Proteome of whole-cell lysates of human HCT116 colon carcinoma cells [1-436 of 3493]

HCT116 colon carcinoma cells were cultured with 25 mM sodium lactate for 48 hours to increase lysine lactylation. Whole cells were lysed in RIPA buffer. The unfractionated lysate was measured by label-free mass spectrometry as the standard-method comparison in a lactylation survey.

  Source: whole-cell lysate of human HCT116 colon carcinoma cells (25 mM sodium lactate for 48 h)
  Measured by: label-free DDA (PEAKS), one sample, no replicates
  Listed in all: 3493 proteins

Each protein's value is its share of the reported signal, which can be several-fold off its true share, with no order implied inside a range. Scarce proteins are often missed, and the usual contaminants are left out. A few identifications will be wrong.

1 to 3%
EEF1A1 [P68104]; ENO1 [P06733]; GAPDH [P04406]; H4C1 [P62805]; HSPD1 [P10809]; KRT8 [P05787]; NPM1 [P06748]; PKM [P14618].

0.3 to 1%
ACTA1 [P68133]; ACTC1 [P68032]; AKAP12 [Q02952]; ALDOA [P04075]; ANXA1 [P04083]; ANXA2 [P07355]; ATP5F1A [P25705]; ATP5F1B [P06576].
C1QBP [Q07021]; CALR [P27797]; CANX [P27824]; CFL1 [P23528]; CYB5B [O43169]; DHX9 [Q08211]; EEF2 [P13639]; EZR [P15311].
FASN [P49327]; HNRNPA2B1 [P22626]; HNRNPK [P61978]; HNRNPM [P52272]; HNRNPU [Q00839]; HSP90AA1 [P07900]; HSP90AB1 [P08238]; HSP90B1 [P14625].
HSPA5 [P11021]; HSPA8 [P11142]; HSPA9 [P38646]; HSPE1 [P61604]; KRT18 [P05783]; KRT19 [P08727]; LDHA [P00338]; LDHB [P07195].
LGALS1 [P09382]; LMNA [P02545]; LRPPRC [P42704]; MDH2 [P40926]; MIF [P14174]; NCL [P19338]; P4HB [P07237]; PDIA3 [P30101].
PFN1 [P07737]; PHB1 [P35232]; PLEC [Q15149]; PPIA [P62937]; PRDX1 [Q06830]; PRDX3 [P30048]; PRKDC [P78527]; PTBP1 [P26599].
RPL4 [P36578]; S100A6 [P06703]; TKT [P29401]; TPI1 [P60174]; TUFM [P49411]; XRCC5 [P13010]; XRCC6 [P12956]; YWHAZ [P63104].

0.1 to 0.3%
ABHD10 [Q9NUJ1]; ACADVL [P49748]; ACSL5 [Q9ULC5]; ACTB [P60709]; ACTG1 [P63261]; ACTN4 [O43707]; AHNAK [Q09666]; ATP1A1 [P05023]; ATP5PO [P48047]; CALM1 [P0DP23]; CALM2 [P0DP24]; CALM3 [P0DP25]; CCT2 [P78371].
CCT3 [P49368]; CCT4 [P50991]; CCT5 [P48643]; CCT6A [P40227]; CCT7 [Q99832]; CCT8 [P50990]; CKB [P12277]; CLIC1 [O00299]; CLTC [Q00610]; COX5A [P20674]; CS [O75390]; CTNNA1 [P35221]; DDX21 [Q9NR30].
DDX5 [P17844]; EEF1A2 [Q05639]; EEF1G [P26641]; EIF5A [P63241]; FLNA [P21333]; FLNB [O75369]; FSCN1 [Q16658]; GANAB [Q14697]; GLUD1 [P00367]; GOT2 [P00505]; GPI [P06744]; GSTP1 [P09211]; H2AZ1 [P0C0S5].
H2AZ2 [Q71UI9]; H3-3A [P84243]; H3C1 [P68431]; H3C15 [Q71DI3]; HADHA [P40939]; HMGA1 [P17096]; HMGB1 [P09429]; HNRNPA3 [P51991]; HNRNPC [P07910]; HNRNPD [Q14103]; HNRNPF [P52597]; HNRNPH1 [P31943]; HNRNPL [P14866].
HNRNPR [O43390]; HSD17B10 [Q99714]; HSPA1A [P0DMV8]; HSPA1B [P0DMV9]; HSPA4 [P34932]; HSPB1 [P04792]; HYOU1 [Q9Y4L1]; ILF2 [Q12905]; ILF3 [Q12906]; IMPDH2 [P12268]; IQGAP1 [P46940]; ITGB1 [P05556]; KHSRP [Q92945].
LMNB1 [P20700]; LRRC59 [Q96AG4]; MATR3 [P43243]; MYH9 [P35579]; NONO [Q15233]; PA2G4 [Q9UQ80]; PARP1 [P09874]; PCNA [P12004]; PDIA4 [P13667]; PDIA6 [Q15084]; PEBP1 [P30086]; PGK1 [P00558]; PHB2 [Q99623].
PLIN3 [O60664]; PPIB [P23284]; PRDX2 [P32119]; PRDX6 [P30041]; PRKCSH [P14314]; PRPF8 [Q6P2Q9]; RACK1 [P63244]; RAN [P62826]; RBBP4 [Q09028]; RPL10A [P62906]; RPL12 [P30050]; RPL13 [P26373]; RPL17 [P18621].
RPL18 [Q07020]; RPL23 [P62829]; RPL3 [P39023]; RPL6 [Q02878]; RPL7 [P18124]; RPL7A [P62424]; RPL8 [P62917]; RPL9 [P32969]; RPLP0 [P05388]; RPLP1 [P05386]; RPLP2 [P05387]; RPN1 [P04843]; RPS12 [P25398].
RPS14 [P62263]; RPS2 [P15880]; RPS27A [P62979]; RPS3 [P23396]; RPS3A [P61247]; RPS4X [P62701]; RPS5 [P46782]; RPS7 [P62081]; RPS8 [P62241]; RPSA [P08865]; SF3B1 [O75533]; SF3B2 [Q13435]; SFPQ [P23246].
SHMT2 [P34897]; SLC25A3 [Q00325]; SNRNP200 [O75643]; SRSF1 [Q07955]; STIP1 [P31948]; SYNCRIP [O60506]; TCP1 [P17987]; TOP1 [P11387]; TRAP1 [Q12931]; TRIM28 [Q13263]; TUBB [P07437]; U2AF2 [P26368]; UBA1 [P22314].
UQCRC1 [P31930]; UQCRC2 [P22695]; VCP [P55072]; VDAC1 [P21796]; VDAC2 [P45880]; YWHAE [P62258].

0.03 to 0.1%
ACAT1 [P24752]; ACLY [P53396]; ACTN1 [P12814]; ADAR [P55265]; AHCY [P23526]; AK2 [P54819]; ALDH18A1 [P54886]; ALDH7A1 [P49419]; ALDOC [P09972]; ALYREF [Q86V81]; ANXA5 [P08758]; ANXA6 [P08133]; APEX1 [P27695]; ARHGDIA [P52565]; ASPH [Q12797]; ATIC [P31939]; ATP1B3 [P54709]; ATP2A2 [P16615]; ATP5F1C [P36542]; ATP5F1D [P30049]; ATP5PB [P24539]; ATP5PD [O75947]; BSG [P35613]; CAND1 [Q86VP6].
CAP1 [Q01518]; CAPRIN1 [Q14444]; CBX3 [Q13185]; CCAR2 [Q8N163]; CD44 [P16070]; CD9 [P21926]; CHD4 [Q14839]; CKAP4 [Q07065]; COX4I1 [P13073]; CPNE3 [O75131]; CSE1L [P55060]; CTNNB1 [P35222]; CTNND1 [O60716]; CTSD [P07339]; CYB5R3 [P00387]; CYC1 [P08574]; CYCS [P99999]; DBN1 [Q16643]; DDB1 [Q16531]; DDOST [P39656]; DDX17 [Q92841]; DDX18 [Q9NVP1]; DDX39B [Q13838]; DDX3X [O00571].
DECR1 [Q16698]; DHX15 [O43143]; DLAT [P10515]; DLD [P09622]; DLST [P36957]; DYNC1H1 [Q14204]; ECHS1 [P30084]; EEF1B2 [P24534]; EEF1D [P29692]; EFTUD2 [Q15029]; EIF3A [Q14152]; EIF3B [P55884]; EIF4A1 [P60842]; EIF4A3 [P38919]; EIF6 [P56537]; ELAVL1 [Q15717]; EPCAM [P16422]; EPRS1 [P07814]; ERH [P84090]; ERP29 [P30040]; ETFA [P13804]; FABP5 [Q01469]; FAM3C [Q92520]; FAT1 [Q14517].
FBL [P22087]; FH [P07954]; FKBP4 [Q02790]; FUBP1 [Q96AE4]; FUS [P35637]; G3BP1 [Q13283]; G6PD [P11413]; GAA [P10253]; GART [P22102]; GCN1 [Q92616]; GLG1 [Q92896]; GNB1 [P62873]; GOT1 [P17174]; GPD2 [P43304]; GSN [P06396]; GSR [P00390]; GTF2I [P78347]; H1-0 [P07305]; H1-4 [P10412]; H3-7 [Q5TEC6]; HADHB [P55084]; HMGB2 [P26583]; HNRNPA0 [Q13151]; HNRNPA1 [P09651].
HNRNPDL [O14979]; HNRNPH3 [P31942]; HNRNPUL2 [Q1KMD3]; HP1BP3 [Q5SSJ5]; HSD17B4 [P51659]; IARS2 [Q9NSE4]; IGF2R [P11717]; IMMT [Q16891]; ITGB4 [P16144]; JUP [P14923]; KHDRBS1 [Q07666]; KPNB1 [Q14974]; LETM1 [O95202]; LGALS3 [P17931]; LGALS3BP [Q08380]; LMNB2 [Q03252]; LONP1 [P36776]; LTA4H [P09960]; MACROH2A1 [O75367]; MAP4 [P27816]; MDH1 [P40925]; MRPL12 [P52815]; MT-CO2 [P00403]; MTAP [Q13126].
MYBBP1A [Q9BQG0]; MYL6 [P60660]; NACA [E9PAV3]; NAT10 [Q9H0A0]; NIPSNAP1 [Q9BPW8]; NME1 [P15531]; NME2 [P22392]; NOP56 [O00567]; NOP58 [Q9Y2X3]; NPEPPS [P55786]; NUMA1 [Q14980]; OAT [P04181]; PAICS [P22234]; PARK7 [Q99497]; PCBP1 [Q15365]; PCBP2 [Q15366]; PDHA1 [P08559]; PGAM1 [P18669]; PGAM5 [Q96HS1]; PGD [P52209]; PPA1 [Q15181]; PPP2R1A [P30153]; PRDX4 [Q13162]; PRDX5 [P30044].
PRPF19 [Q9UMS4]; PSAP [P07602]; PSMD2 [Q13200]; PTGES3 [Q15185]; PUF60 [Q9UHX1]; PYCR1 [P32322]; RAB7A [P51149]; RAD23B [P54727]; RANBP1 [P43487]; RANBP2 [P49792]; RBM14 [Q96PK6]; RBMX [P38159]; RCC1 [P18754]; RCN1 [Q15293]; RPL10 [P27635]; RPL11 [P62913]; RPL13A [P40429]; RPL15 [P61313]; RPL19 [P84098]; RPL21 [P46778]; RPL23A [P62750]; RPL24 [P83731]; RPL26 [P61254]; RPL27 [P61353].
RPL27A [P46776]; RPL30 [P62888]; RPL32 [P62910]; RPL36 [Q9Y3U8]; RPL5 [P46777]; RPN2 [P04844]; RPS10 [P46783]; RPS11 [P62280]; RPS13 [P62277]; RPS15 [P62841]; RPS16 [P62249]; RPS17 [P08708]; RPS18 [P62269]; RPS19 [P39019]; RPS20 [P60866]; RPS6 [P62753]; RPS9 [P46781]; RRBP1 [Q9P2E9]; RSL1D1 [O76021]; RUVBL1 [Q9Y265]; SDHA [P31040]; SERBP1 [Q8NC51]; SERPINH1 [P50454]; SET [Q01105].
SF3A1 [Q15459]; SF3A3 [Q12874]; SF3B3 [Q15393]; SFN [P31947]; SFXN1 [Q9H9B4]; SLC25A5 [P05141]; SLC3A2 [P08195]; SND1 [Q7KZF4]; SNRNP70 [P08621]; SNRPD1 [P62314]; SNRPD2 [P62316]; SNRPD3 [P62318]; SNU13 [P55769]; SORD [Q00796]; SPTAN1 [Q13813]; SPTBN1 [Q01082]; SRRM2 [Q9UQ35]; SRSF2 [Q01130]; SRSF3 [P84103]; SSBP1 [Q04837]; SSRP1 [Q08945]; ST13 [P50502]; STOML2 [Q9UJZ1]; SUPT16H [Q9Y5B9].
TFRC [P02786]; THRAP3 [Q9Y2W1]; TOMM22 [Q9NS69]; TOMM40 [O96008]; TOMM70 [O94826]; TPR [P12270]; TXN [P10599]; TXNDC5 [Q8NBS9]; UQCRFS1 [P47985]; VAPA [Q9P0L0]; VARS1 [P26640]; VAT1 [Q99536]; VCL [P18206]; VDAC3 [Q9Y277]; WDR1 [O75083]; XRN2 [Q9H0D6]; YBX1 [P67809]; YWHAB [P31946]; YWHAG [P61981]; YWHAQ [P27348].

The most abundant proteins include glycolytic enzymes, lactate dehydrogenases A and B, chaperones, translation factors, histone H4 and the epithelial keratins 8, 18 and 19. This mix fits a glycolytic epithelial cancer line. Values are each protein's share of the total measured intensity, not absolute amounts.